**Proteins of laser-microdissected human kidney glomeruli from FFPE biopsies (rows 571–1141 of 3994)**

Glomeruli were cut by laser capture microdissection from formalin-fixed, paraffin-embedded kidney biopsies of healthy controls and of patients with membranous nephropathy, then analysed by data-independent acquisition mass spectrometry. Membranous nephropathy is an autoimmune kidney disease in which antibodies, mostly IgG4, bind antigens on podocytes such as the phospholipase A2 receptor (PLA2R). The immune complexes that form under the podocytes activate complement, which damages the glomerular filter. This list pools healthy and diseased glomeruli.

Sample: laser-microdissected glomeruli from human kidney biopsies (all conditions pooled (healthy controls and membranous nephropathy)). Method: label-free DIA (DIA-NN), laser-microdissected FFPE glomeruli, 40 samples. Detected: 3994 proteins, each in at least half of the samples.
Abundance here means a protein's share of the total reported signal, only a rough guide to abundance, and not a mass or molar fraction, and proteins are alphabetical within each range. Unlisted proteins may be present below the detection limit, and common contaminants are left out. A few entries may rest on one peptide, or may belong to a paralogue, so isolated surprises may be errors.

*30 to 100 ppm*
symbol,description
AIF1,Allograft inflammatory factor 1
AK4,"Adenylate kinase 4, mitochondrial"
AKR1B1,Aldo-keto reductase family 1 member B1
ALAD,Delta-aminolevulinic acid dehydratase
BBOX1,Gamma-butyrobetaine dioxygenase
CPQ,Carboxypeptidase Q
CRYAB,Alpha-crystallin B chain
DLD,"Dihydrolipoyl dehydrogenase, mitochondrial"
DPEP1,Dipeptidase 1
DST,Dystonin
ELOB,Elongin-B
FBL,rRNA 2'-O-methyltransferase fibrillarin
FLNB,Filamin-B
FSCN1,Fascin
FTCD,Formimidoyltransferase-cyclodeaminase
FUBP1,Far upstream element-binding protein 1
GDI1,Rab GDP dissociation inhibitor alpha
H1-4,Histone H1.4
HIBCH,"3-hydroxyisobutyryl-CoA hydrolase, mitochondrial"
IGHG4,Immunoglobulin heavy constant gamma 4
IVD,"Isovaleryl-CoA dehydrogenase, mitochondrial"
LAMP2,Lysosome-associated membrane glycoprotein 2
MGAM,Maltase-glucoamylase
NNT,"NAD(P) transhydrogenase, mitochondrial"
NPNT,Nephronectin
OGDH,2-oxoglutarate dehydrogenase complex component E1
PDCD10,Programmed cell death protein 10
PDZK1IP1,PDZK1-interacting protein 1
PGRMC2,Membrane-associated progesterone receptor component 2
PTGR2,Prostaglandin reductase 2
RPL38,Large ribosomal subunit protein eL38
S100A6,Protein S100-A6
SBDS,Ribosome maturation protein SBDS
SERPING1,Plasma protease C1 inhibitor
SORBS2,Sorbin and SH3 domain-containing protein 2
SYNGR2,Synaptogyrin-2
TST,Thiosulfate sulfurtransferase

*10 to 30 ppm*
gene,protein
CAPZA1,F-actin-capping protein subunit alpha-1
COTL1,Coactosin-like protein
CP,Ceruloplasmin
CUBN,Cubilin
DCTN2,Dynactin subunit 2
DNPH1,5-hydroxymethyl-dUMP N-hydrolase
EHHADH,Peroxisomal bifunctional enzyme
FLOT1,Flotillin-1
HSD17B10,3-hydroxyacyl-CoA dehydrogenase type-2
HSPA12A,Heat shock 70 kDa protein 12A
IGKV4-1,Immunoglobulin kappa variable 4-1
LRRC1,Leucine-rich repeat-containing protein 1
LTF,Lactotransferrin
NDUFB4,NADH dehydrogenase [ubiquinone] 1 beta subcomplex subunit 4
PLP2,Proteolipid protein 2
PPA2,"Inorganic pyrophosphatase 2, mitochondrial"
RBP5,Retinol-binding protein 5
RPS11,Small ribosomal subunit protein uS17
SFPQ,"Splicing factor, proline- and glutamine-rich"

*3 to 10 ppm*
gene,description
ABHD14B,Putative protein-lysine deacylase ABHD14B
ACTN2,Alpha-actinin-2
AIF1L,Allograft inflammatory factor 1-like
ARL6IP5,PRA1 family protein 3
BNC2,Zinc finger protein basonuclin-2
CDC42BPA,Serine/threonine-protein kinase MRCK alpha
CMBL,Carboxymethylenebutenolidase homolog
DDN,Dendrin
FH,"Fumarate hydratase, mitochondrial"
HGD,"Homogentisate 1,2-dioxygenase"
IDH3A,"Isocitrate dehydrogenase [NAD] subunit alpha, mitochondrial"
IGHM,Immunoglobulin heavy constant mu
KTN1,Kinectin
MPO,Myeloperoxidase
NDUFS3,"NADH dehydrogenase [ubiquinone] iron-sulfur protein 3, mitochondrial"
NPHS1,Nephrin
PCYOX1,Prenylcysteine oxidase 1
SLC4A4,Electrogenic sodium bicarbonate cotransporter 1

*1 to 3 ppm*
gene,protein_name
ABHD10,"Palmitoyl-protein thioesterase ABHD10, mitochondrial"
ESYT1,Extended synaptotagmin-1
TPD52L2,Tumor protein D54

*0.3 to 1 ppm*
gene,name
ITGAV,Integrin alpha-V
NIPSNAP1,Protein NipSnap homolog 1

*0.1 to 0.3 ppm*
gene,protein
ACADSB,"Short/branched chain specific acyl-CoA dehydrogenase, mitochondrial"

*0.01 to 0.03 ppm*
gene_name,name
ACTBL2,Beta-actin-like protein 2
ATP1B1,Sodium/potassium-transporting ATPase subunit beta-1
ECI1,"Enoyl-CoA delta isomerase 1, mitochondrial"
ESYT2,Extended synaptotagmin-2
HEBP1,Heme-binding protein 1
LAMTOR3,Ragulator complex protein LAMTOR3
MYL6B,Myosin light chain 6B
REEP5,Receptor expression-enhancing protein 5
RPSA,Small ribosomal subunit protein uS2
UQCRB,Cytochrome b-c1 complex subunit 7

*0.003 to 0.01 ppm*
gene,protein_name
ABCD3,ATP-binding cassette sub-family D member 3
ABLIM2,Actin-binding LIM protein 2
ACOT13,Acyl-coenzyme A thioesterase 13
ACSF2,"Medium-chain acyl-CoA ligase ACSF2, mitochondrial"
ADAM10,Disintegrin and metalloproteinase domain-containing protein 10
ADD1,Alpha-adducin
ADD3,Gamma-adducin
AGL,Glycogen debranching enzyme
AGXT2,"Alanine--glyoxylate aminotransferase 2, mitochondrial"
AIMP1,Aminoacyl tRNA synthase complex-interacting multifunctional protein 1
AIP,AH receptor-interacting protein
AKR7A2,Aflatoxin B1 aldehyde reductase member 2
AKT2,RAC-beta serine/threonine-protein kinase
ALDH3A2,Aldehyde dehydrogenase family 3 member A2
ALDH5A1,"Succinate-semialdehyde dehydrogenase, mitochondrial"
ALYREF,THO complex subunit 4
ANXA3,Annexin A3
AOX1,Aldehyde oxidase
AP1B1,AP-1 complex subunit beta-1
AP1M1,AP-1 complex subunit mu-1
AP2A1,AP-2 complex subunit alpha-1
AP2M1,AP-2 complex subunit mu
APEH,Acylamino-acid-releasing enzyme
API5,Apoptosis inhibitor 5
APMAP,Adipocyte plasma membrane-associated protein
APOB,Apolipoprotein B-100
APOH,Beta-2-glycoprotein 1
ARCN1,Coatomer subunit delta
ARHGEF1,Rho guanine nucleotide exchange factor 1
ARL1,ADP-ribosylation factor-like protein 1
ARL8B,ADP-ribosylation factor-like protein 8B
ARPC5L,Actin-related protein 2/3 complex subunit 5-like protein
ARRB1,Beta-arrestin-1
ATAD3A,ATPase family AAA domain-containing protein 3A
ATP2A2,Sarcoplasmic/endoplasmic reticulum calcium ATPase 2
ATP5PD,"ATP synthase peripheral stalk subunit d, mitochondrial"
ATP5PF,"ATP synthase peripheral stalk subunit F6, mitochondrial"
ATP6V0A1,V-type proton ATPase 116 kDa subunit a 1
ATP6V0D1,V-type proton ATPase subunit d 1
ATP6V1A,V-type proton ATPase catalytic subunit A
ATP6V1E1,V-type proton ATPase subunit E 1
AUH,"Methylglutaconyl-CoA hydratase, mitochondrial"
BCL2L13,Bcl-2-like protein 13
BHMT2,S-methylmethionine--homocysteine S-methyltransferase BHMT2
BLVRA,Biliverdin reductase A
BPNT1,"3'(2'),5'-bisphosphate nucleotidase 1"
C1QBP,"Complement component 1 Q subcomponent-binding protein, mitochondrial"
C1S,Complement C1s subcomponent
C6,Complement component C6
CACNA2D1,Voltage-dependent calcium channel subunit alpha-2/delta-1
CALB1,Calbindin
CARHSP1,Calcium-regulated heat-stable protein 1
CCAR2,Cell cycle and apoptosis regulator protein 2
CCDC22,Coiled-coil domain-containing protein 22
CCS,Copper chaperone for superoxide dismutase
CCT2,T-complex protein 1 subunit beta
CCT4,T-complex protein 1 subunit delta
CCT5,T-complex protein 1 subunit epsilon
CCT6A,T-complex protein 1 subunit zeta
CD2AP,CD2-associated protein
CD99L2,CD99 antigen-like protein 2
CDH16,Cadherin-16
CFH,Complement factor H
CHDH,"Choline dehydrogenase, mitochondrial"
CIRBP,Cold-inducible RNA-binding protein
CISD1,CDGSH iron-sulfur domain-containing protein 1
CLDN5,Claudin-5
CMAS,N-acylneuraminate cytidylyltransferase
CMPK1,UMP-CMP kinase
CNN2,Calponin-2
CNOT9,CCR4-NOT transcription complex subunit 9
CNP,"2',3'-cyclic-nucleotide 3'-phosphodiesterase"
COL12A1,Collagen alpha-1(XII) chain
COL15A1,Collagen alpha-1(XV) chain
COL4A5,Collagen alpha-5(IV) chain
COPA,Coatomer subunit alpha
COPB1,Coatomer subunit beta
COPB2,Coatomer subunit beta'
COPE,Coatomer subunit epsilon
COPS4,COP9 signalosome complex subunit 4
COPS7A,COP9 signalosome complex subunit 7a
COQ8A,"Atypical kinase COQ8A, mitochondrial"
CORO2B,Coronin-2B
CPNE8,Copine-8
CPSF6,Cleavage and polyadenylation specificity factor subunit 6
CR1,Complement receptor type 1
CRK,Adapter molecule crk
CRYM,Ketimine reductase mu-crystallin
CSE1L,Exportin-2
CSRP2,Cysteine and glycine-rich protein 2
CST6,Cystatin-M
CTNND1,Catenin delta-1
CTSG,Cathepsin G
CYB5B,Cytochrome b5 type B
CYB5R1,NADH-cytochrome b5 reductase 1
CYFIP1,Cytoplasmic FMR1-interacting protein 1
DAB2,Disabled homolog 2
DAD1,Dolichyl-diphosphooligosaccharide--protein glycosyltransferase subunit DAD1
DAG1,Dystroglycan 1
DARS1,"Aspartate--tRNA ligase, cytoplasmic"
DBI,Acyl-CoA-binding protein
DBN1,Drebrin
DBNL,Drebrin-like protein
DDX39B,Spliceosome RNA helicase DDX39B
DDX5,Probable ATP-dependent RNA helicase DDX5
DDX6,Probable ATP-dependent RNA helicase DDX6
DLG1,Disks large homolog 1
DMGDH,"Dimethylglycine dehydrogenase, mitochondrial"
DNPEP,Aspartyl aminopeptidase
DPM3,Dolichol-phosphate mannosyltransferase subunit 3
DTD1,D-aminoacyl-tRNA deacylase 1
DYNC1LI2,Cytoplasmic dynein 1 light intermediate chain 2
DYSF,Dysferlin
ECHDC2,"Enoyl-CoA hydratase domain-containing protein 2, mitochondrial"
EEA1,Early endosome antigen 1
EIF2A,Eukaryotic translation initiation factor 2A
EIF2S2,Eukaryotic translation initiation factor 2 subunit 2
EIF3B,Eukaryotic translation initiation factor 3 subunit B
EIF3D,Eukaryotic translation initiation factor 3 subunit D
EIF3L,Eukaryotic translation initiation factor 3 subunit L
EIF4A1,Eukaryotic initiation factor 4A-I
EIF4A2,Eukaryotic initiation factor 4A-II
EIF4A3,Eukaryotic initiation factor 4A-III
EIF4B,Eukaryotic translation initiation factor 4B
EIF4G1,Eukaryotic translation initiation factor 4 gamma 1
EIF4H,Eukaryotic translation initiation factor 4H
EIF5,Eukaryotic translation initiation factor 5
EIF6,Eukaryotic translation initiation factor 6
ELAVL1,ELAV-like protein 1
EMD,Emerin
EML1,Echinoderm microtubule-associated protein-like 1
EML2,Echinoderm microtubule-associated protein-like 2
EML4,Echinoderm microtubule-associated protein-like 4
EPM2AIP1,EPM2A-interacting protein 1
ERGIC1,Endoplasmic reticulum-Golgi intermediate compartment protein 1
ERP44,Endoplasmic reticulum resident protein 44
EWSR1,RNA-binding protein EWS
EXOC3L2,Exocyst complex component 3-like protein 2
FARP1,"FERM, ARHGEF and pleckstrin domain-containing protein 1"
FARSB,Phenylalanine--tRNA ligase beta subunit
FGL1,Fibrinogen-like protein 1
FHL2,Four and a half LIM domains protein 2
FHL3,Four and a half LIM domains protein 3
FIS1,Mitochondrial fission 1 protein
FKBP3,Peptidyl-prolyl cis-trans isomerase FKBP3
FLOT2,Flotillin-2
FMO1,Flavin-containing monooxygenase 1
FTH1,Ferritin heavy chain
FUBP3,Far upstream element-binding protein 3
FUCA1,Tissue alpha-L-fucosidase
G3BP1,Ras GTPase-activating protein-binding protein 1
G6PD,Glucose-6-phosphate 1-dehydrogenase
GALK1,Galactokinase
GARS1,Glycine--tRNA ligase
GCDH,"Glutaryl-CoA dehydrogenase, mitochondrial"
GDA,Guanine deaminase
GET3,ATPase GET3
GGACT,Gamma-glutamylaminecyclotransferase
GGCT,Gamma-glutamylcyclotransferase
GGH,Gamma-glutamyl hydrolase
GLG1,Golgi apparatus protein 1
GLOD4,Glyoxalase domain-containing protein 4
GLS,"Glutaminase kidney isoform, mitochondrial"
GM2A,Ganglioside GM2 activator
GMPS,GMP synthase [glutamine-hydrolyzing]
GNA13,Guanine nucleotide-binding protein subunit alpha-13
GNAI2,Guanine nucleotide-binding protein G(i) subunit alpha-2
GNAS,
GNL1,Guanine nucleotide-binding protein-like 1
GNPDA1,Glucosamine-6-phosphate deaminase 1
GPD1L,Glycerol-3-phosphate dehydrogenase 1-like protein
GPD2,"Glycerol-3-phosphate dehydrogenase, mitochondrial"
GRB2,Growth factor receptor-bound protein 2
GSS,Glutathione synthetase
GSTM3,Glutathione S-transferase Mu 3
H2BC1,Histone H2B type 1-A
HAAO,"3-hydroxyanthranilate 3,4-dioxygenase"
HAGH,"Hydroxyacylglutathione hydrolase, mitochondrial"
HDHD3,Haloacid dehalogenase-like hydrolase domain-containing protein 3
HDLBP,Vigilin
HIBADH,"3-hydroxyisobutyrate dehydrogenase, mitochondrial"
HLA-C,"HLA class I histocompatibility antigen, C alpha chain"
HLA-DRB1,"HLA class II histocompatibility antigen, DRB1 beta chain"
HMGB2,High mobility group protein B2
HNRNPA0,Heterogeneous nuclear ribonucleoprotein A0
HNRNPD,Heterogeneous nuclear ribonucleoprotein D0
HNRNPH3,Heterogeneous nuclear ribonucleoprotein H3
HNRNPUL2,Heterogeneous nuclear ribonucleoprotein U-like protein 2
HPD,4-hydroxyphenylpyruvate dioxygenase
HRG,Histidine-rich glycoprotein
HSD17B12,Very-long-chain 3-oxoacyl-CoA reductase
HSD17B8,(3R)-3-hydroxyacyl-CoA dehydrogenase
HSPA2,Heat shock-related 70 kDa protein 2
HSPA4,Heat shock 70 kDa protein 4
HYOU1,Hypoxia up-regulated protein 1
IARS1,"Isoleucine--tRNA ligase, cytoplasmic"
IARS2,"Isoleucine--tRNA ligase, mitochondrial"
IFI16,Gamma-interferon-inducible protein 16
IGFBP7,Insulin-like growth factor-binding protein 7
IGHG2,Immunoglobulin heavy constant gamma 2
IGLV1-47,Immunoglobulin lambda variable 1-47
ILF3,Interleukin enhancer-binding factor 3
ILVBL,2-hydroxyacyl-CoA lyase 2
IMPA1,Inositol monophosphatase 1
INF2,Inverted formin-2
IRGQ,Immunity-related GTPase family Q protein
ISOC2,Isochorismatase domain-containing protein 2
ISYNA1,Inositol-3-phosphate synthase 1
ITGA8,Integrin alpha-8
KCTD12,BTB/POZ domain-containing protein KCTD12
KHSRP,Far upstream element-binding protein 2
KIF5B,Kinesin-1 heavy chain
KIRREL1,Kin of IRRE-like protein 1
KNG1,Kininogen-1
KPNB1,Importin subunit beta-1
LAMTOR1,Ragulator complex protein LAMTOR1
LARS1,"Leucine--tRNA ligase, cytoplasmic"
LHPP,Phospholysine phosphohistidine inorganic pyrophosphate phosphatase
LMAN1,Protein ERGIC-53
LMNB1,Lamin-B1
LMO7,LIM domain only protein 7
LRPPRC,"Leucine-rich PPR motif-containing protein, mitochondrial"
MAGI2,"Membrane-associated guanylate kinase, WW and PDZ domain-containing protein 2"
MAOA,Amine oxidase [flavin-containing] A
MAP1B,Microtubule-associated protein 1B
MAP1S,Microtubule-associated protein 1S
MAP2,Microtubule-associated protein 2
MAPK3,Mitogen-activated protein kinase 3
MAPT,Microtubule-associated protein tau
MARS1,"Methionine--tRNA ligase, cytoplasmic"
MAT2B,Methionine adenosyltransferase 2 subunit beta
MATR3,Matrin-3
MCTS1,Malignant T-cell-amplified sequence 1
MCU,"Calcium uniporter protein, mitochondrial"
MGP,Matrix Gla protein
MOGS,Mannosyl-oligosaccharide glucosidase
MPST,3-mercaptopyruvate sulfurtransferase
MT-ATP6,ATP synthase F(0) complex subunit a
MT-CYB,Cytochrome b
MT-ND4,NADH-ubiquinone oxidoreductase chain 4
MT-ND5,NADH-ubiquinone oxidoreductase chain 5
MTCH2,Mitochondrial carrier homolog 2
MTHFD1,"C-1-tetrahydrofolate synthase, cytoplasmic"
MYDGF,Myeloid-derived growth factor
MYG1,MYG1 exonuclease
MYO1D,Unconventional myosin-Id
MYO1E,Unconventional myosin-Ie
MYOF,Myoferlin
NAMPT,Nicotinamide phosphoribosyltransferase
NANS,N-acetylneuraminate-9-phosphate synthase
NAP1L1,Nucleosome assembly protein 1-like 1
NARS1,"Asparagine--tRNA ligase, cytoplasmic"
NAXD,ATP-dependent (S)-NAD(P)H-hydrate dehydratase
NCCRP1,F-box only protein 50
NCSTN,Nicastrin
NDRG1,Protein NDRG1
NDRG2,Protein NDRG2
NDUFA2,NADH dehydrogenase [ubiquinone] 1 alpha subcomplex subunit 2
NDUFA3,NADH dehydrogenase [ubiquinone] 1 alpha subcomplex subunit 3
NDUFA4,Cytochrome c oxidase subunit NDUFA4
NDUFA5,NADH dehydrogenase [ubiquinone] 1 alpha subcomplex subunit 5
NDUFA9,"NADH dehydrogenase [ubiquinone] 1 alpha subcomplex subunit 9, mitochondrial"
NDUFB10,NADH dehydrogenase [ubiquinone] 1 beta subcomplex subunit 10
NDUFB11,"NADH dehydrogenase [ubiquinone] 1 beta subcomplex subunit 11, mitochondrial"
NDUFB3,NADH dehydrogenase [ubiquinone] 1 beta subcomplex subunit 3
NDUFS2,"NADH dehydrogenase [ubiquinone] iron-sulfur protein 2, mitochondrial"
NDUFV1,"NADH dehydrogenase [ubiquinone] flavoprotein 1, mitochondrial"
NECAP2,Adaptin ear-binding coat-associated protein 2
NONO,Non-POU domain-containing octamer-binding protein
NPEPPS,Puromycin-sensitive aminopeptidase
NPTN,Neuroplastin
NUCB1,Nucleobindin-1
NUDC,Nuclear migration protein nudC
NUMA1,Nuclear mitotic apparatus protein 1
NXF1,Nuclear RNA export factor 1
OCIAD2,OCIA domain-containing protein 2
OGN,Mimecan
OLA1,Obg-like ATPase 1
OPTN,Optineurin
ORM1,Alpha-1-acid glycoprotein 1
OTUB1,Ubiquitin thioesterase OTUB1
PA2G4,Proliferation-associated protein 2G4
PAFAH1B2,Platelet-activating factor acetylhydrolase IB subunit alpha2
PARD3B,Partitioning defective 3 homolog B
PARK7,Parkinson disease protein 7
PAXX,Protein PAXX
PBLD,Phenazine biosynthesis-like domain-containing protein
PCBD1,Pterin-4-alpha-carbinolamine dehydratase
PCBP2,Poly(rC)-binding protein 2
PCCA,"Propionyl-CoA carboxylase alpha chain, mitochondrial"
PCCB,"Propionyl-CoA carboxylase beta chain, mitochondrial"
PCK1,"Phosphoenolpyruvate carboxykinase, cytosolic [GTP]"
PDCD6IP,Programmed cell death 6-interacting protein
PDHB,"Pyruvate dehydrogenase E1 component subunit beta, mitochondrial"
PECAM1,Platelet endothelial cell adhesion molecule
PEF1,Peflin
PEPD,Xaa-Pro dipeptidase
PFKL,"ATP-dependent 6-phosphofructokinase, liver type"
PFKM,"ATP-dependent 6-phosphofructokinase, muscle type"
PGD,"6-phosphogluconate dehydrogenase, decarboxylating"
PGM1,Phosphoglucomutase-1
PGM2,Phosphopentomutase
PHGDH,D-3-phosphoglycerate dehydrogenase
PI4KA,Phosphatidylinositol 4-kinase alpha
PIGR,Polymeric immunoglobulin receptor
PKLR,Pyruvate kinase PKLR
PKP1,Plakophilin-1
PKP4,Plakophilin-4
PLA2R1,Secretory phospholipase A2 receptor
PLCG2,"1-phosphatidylinositol 4,5-bisphosphate phosphodiesterase gamma-2"
PLD3,5'-3' exonuclease PLD3
PLG,Plasminogen
PML,Protein PML
PNN,Pinin
POF1B,Protein POF1B
PPCS,Phosphopantothenate--cysteine ligase
PPP1CA,Serine/threonine-protein phosphatase PP1-alpha catalytic subunit
PPP1CB,Serine/threonine-protein phosphatase PP1-beta catalytic subunit
PPP1R12A,Protein phosphatase 1 regulatory subunit 12A
PPP2R1A,Serine/threonine-protein phosphatase 2A 65 kDa regulatory subunit A alpha isoform
PRELP,Prolargin
PRKAR2A,cAMP-dependent protein kinase type II-alpha regulatory subunit
PRKCSH,Glucosidase 2 subunit beta
PRKDC,DNA-dependent protein kinase catalytic subunit
PRMT1,Protein arginine N-methyltransferase 1
PSIP1,PC4 and SFRS1-interacting protein
PSMA2,Proteasome subunit alpha type-2
PSMA3,Proteasome subunit alpha type-3
PSMC2,26S proteasome regulatory subunit 7
PSMC3,26S proteasome regulatory subunit 6A
PSMC4,26S proteasome regulatory subunit 6B
PSMD11,26S proteasome non-ATPase regulatory subunit 11
PSMD14,26S proteasome non-ATPase regulatory subunit 14
PSMD2,26S proteasome non-ATPase regulatory subunit 2
PSMF1,Proteasome inhibitor PI31 subunit
PTK2,Focal adhesion kinase 1
PTMA,Prothymosin alpha
PTPA,Serine/threonine-protein phosphatase 2A activator
PTPRO,Receptor-type tyrosine-protein phosphatase O
PTRHD1,Putative peptidyl-tRNA hydrolase PTRHD1
PUF60,Poly(U)-binding-splicing factor PUF60
QARS1,Glutamine--tRNA ligase
QKI,KH domain-containing RNA-binding protein QKI
RAB11B,Ras-related protein Rab-11B
RAB18,Ras-related protein Rab-18
RAB5C,Ras-related protein Rab-5C
RAB6A,Ras-related protein Rab-6A
RABEP1,Rab GTPase-binding effector protein 1
RAD23A,UV excision repair protein RAD23 homolog A
RAD23B,UV excision repair protein RAD23 homolog B
RALA,Ras-related protein Ral-A
RALY,RNA-binding protein Raly
RAP1B,Ras-related protein Rap-1b
RBP4,Retinol-binding protein 4
RBPMS,RNA-binding protein with multiple splicing
RECQL,ATP-dependent DNA helicase Q1
REXO2,"Oligoribonuclease, mitochondrial"
RIC8A,Chaperone Ric-8A
RMDN3,Regulator of microtubule dynamics protein 3
RNF213,E3 ubiquitin-protein ligase RNF213
RPL10A,Large ribosomal subunit protein uL1
RPL18A,Large ribosomal subunit protein eL20
RPL21,Large ribosomal subunit protein eL21
RPL26,Large ribosomal subunit protein uL24
RPL30,Large ribosomal subunit protein eL30
RPL32,Large ribosomal subunit protein eL32
RPL35,Large ribosomal subunit protein uL29
RPL36,Large ribosomal subunit protein eL36
RPL37A,Large ribosomal subunit protein eL43
RPL5,Large ribosomal subunit protein uL18
RPL8,Large ribosomal subunit protein uL2
RPS12,Small ribosomal subunit protein eS12
RPS19,Small ribosomal subunit protein eS19
RPS21,Small ribosomal subunit protein eS21
RPS4X,"Small ribosomal subunit protein eS4, X isoform"
RRBP1,Ribosome-binding protein 1
RTCB,RNA-splicing ligase RtcB homolog
RUVBL2,RuvB-like 2
S100A13,Protein S100-A13
S100A8,Protein S100-A8
SARNP,SAP domain-containing ribonucleoprotein
SARS1,"Serine--tRNA ligase, cytoplasmic"
SCGB1D2,Secretoglobin family 1D member 2
SEC11A,Signal peptidase complex catalytic subunit SEC11A
SEC22B,Vesicle-trafficking protein SEC22b
SEC23A,Protein transport protein Sec23A
SEC31A,Protein transport protein Sec31A
SEPTIN2,Septin-2
SEPTIN8,Septin-8
SERPINA5,Plasma serine protease inhibitor
SERPINB1,Leukocyte elastase inhibitor
SERPINB9,Serpin B9
SERPINF1,Pigment epithelium-derived factor
SERPINH1,Serpin H1
SET,Protein SET
SF3B2,Splicing factor 3B subunit 2
SF3B3,Splicing factor 3B subunit 3
SFXN2,Sideroflexin-2
SH3BGRL2,SH3 domain-binding glutamic acid-rich-like protein 2
SHMT2,"Serine hydroxymethyltransferase, mitochondrial"
SLC25A1,"Tricarboxylate transport protein, mitochondrial"
SLC25A13,"Electrogenic aspartate/glutamate antiporter SLC25A13, mitochondrial"
SLC25A24,Mitochondrial adenyl nucleotide antiporter SLC25A24
SLC3A2,Amino acid transporter heavy chain SLC3A2
SLK,STE20-like serine/threonine-protein kinase
SNCA,Alpha-synuclein
SND1,Staphylococcal nuclease domain-containing protein 1
SNRNP200,U5 small nuclear ribonucleoprotein 200 kDa helicase
SNRNP70,U1 small nuclear ribonucleoprotein 70 kDa
SNRPD2,Small nuclear ribonucleoprotein Sm D2
SNX6,Sorting nexin-6
SORD,Sorbitol dehydrogenase
SPRYD4,SPRY domain-containing protein 4
SPTB,"Spectrin beta chain, erythrocytic"
SRI,Sorcin
SRM,Spermidine synthase
SRRM2,Serine/arginine repetitive matrix protein 2
SRSF7,Serine/arginine-rich splicing factor 7
SSB,Lupus La protein
SSR1,Translocon-associated protein subunit alpha
STARD7,"StAR-related lipid transfer protein 7, mitochondrial"
STING1,Stimulator of interferon genes protein
STOM,Stomatin
STX7,Syntaxin-7
STXBP3,Syntaxin-binding protein 3
SUCLA2,"Succinate--CoA ligase [ADP-forming] subunit beta, mitochondrial"
SUN2,SUN domain-containing protein 2
SYNCRIP,Heterogeneous nuclear ribonucleoprotein Q
SYNE1,Nesprin-1
SYNPO2,Synaptopodin-2
TAPBP,Tapasin
TARDBP,TAR DNA-binding protein 43
TBCA,Tubulin-specific chaperone A
THBS1,Thrombospondin-1
THY1,Thy-1 membrane glycoprotein
TK2,"Thymidine kinase 2, mitochondrial"
TMED10,Transmembrane emp24 domain-containing protein 10
TMED9,Transmembrane emp24 domain-containing protein 9
TMEM11,"Transmembrane protein 11, mitochondrial"
TMEM43,Transmembrane protein 43
TMOD1,Tropomodulin-1
TMOD3,Tropomodulin-3
TMPO,
TMX1,Thioredoxin-related transmembrane protein 1
TNKS1BP1,182 kDa tankyrase-1-binding protein
TNPO1,Transportin-1
TOR1AIP1,Torsin-1A-interacting protein 1
TPP2,Tripeptidyl-peptidase 2
TRA2A,Transformer-2 protein homolog alpha
TRAPPC3,Trafficking protein particle complex subunit 3
TRIM28,Transcription intermediary factor 1-beta
TRIOBP,TRIO and F-actin-binding protein
TRNT1,"CCA tRNA nucleotidyltransferase 1, mitochondrial"
TTC38,Tetratricopeptide repeat protein 38
TUBB6,Tubulin beta-6 chain
TXNDC17,Thioredoxin domain-containing protein 17
TXNDC5,Thioredoxin domain-containing protein 5
TYMP,Thymidine phosphorylase
U2AF2,Splicing factor U2AF 65 kDa subunit
UBE2K,Ubiquitin-conjugating enzyme E2 K
UBE2M,NEDD8-conjugating enzyme Ubc12
UBE2V2,Ubiquitin-conjugating enzyme E2 variant 2
UQCRFS1,"Cytochrome b-c1 complex subunit Rieske, mitochondrial"
USO1,General vesicular transport factor p115
USP14,Ubiquitin carboxyl-terminal hydrolase 14
USP5,Ubiquitin carboxyl-terminal hydrolase 5
USP9X,Ubiquitin carboxyl-terminal hydrolase 9X
UTRN,Utrophin
VASP,Vasodilator-stimulated phosphoprotein
VBP1,Prefoldin subunit 3
VDAC3,Non-selective voltage-gated ion channel VDAC3
VPS28,Vacuolar protein sorting-associated protein 28 homolog
VPS35L,VPS35 endosomal protein-sorting factor-like
VWA1,von Willebrand factor A domain-containing protein 1
VWF,von Willebrand factor
WARS1,"Tryptophan--tRNA ligase, cytoplasmic"
WASF2,Actin-binding protein WASF2
WDR77,Methylosome protein WDR77
XPNPEP2,Xaa-Pro aminopeptidase 2
ZG16B,Pancreatic adenocarcinoma up-regulated factor
ZNF207,BUB3-interacting and GLEBS motif-containing protein ZNF207